== Bacillus subtilis htpX Protease HtpX homolog ==

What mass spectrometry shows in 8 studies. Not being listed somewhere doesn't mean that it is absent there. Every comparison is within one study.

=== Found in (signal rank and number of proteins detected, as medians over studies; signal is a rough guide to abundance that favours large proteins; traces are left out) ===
  cultured cells  no. 660 of 1700 (6 studies, 420 to 970)
  spores  no. 830 of 1300 (1 study)

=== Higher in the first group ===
  Bacillus subtilis PY79 wild-type cells; 3% ethanol (60 min) vs untreated: 2.4-fold (n=3)
  Bacillus subtilis PY79 cells with clean deletion of rsbRA-rsbS and all other stressosome components; 3% ethanol (60 min) vs untreated, in stressosome deletion strain: 2.1-fold (n=3)
  Bacillus subtilis cultures grown in LB medium at 37 °C; 60 min at 54 °C vs before heat shock, wild type: 2-fold (n=3)
  Bacillus subtilis cultures grown in LB medium at 37 °C; 30 min at 54 °C vs before heat shock, ymcA deletion: 1.7-fold (n=3)

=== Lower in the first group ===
  Bacillus subtilis strain 168 (KM0) cells grown in mineral salt medium; 75 g/L surfactin (10 min) vs untreated: 1.9-fold (n=3)
  pellicle biofilm of Bacillus subtilis NCIB 3610; 20 h vs 8 h of biofilm growth: 1.9-fold (n=3)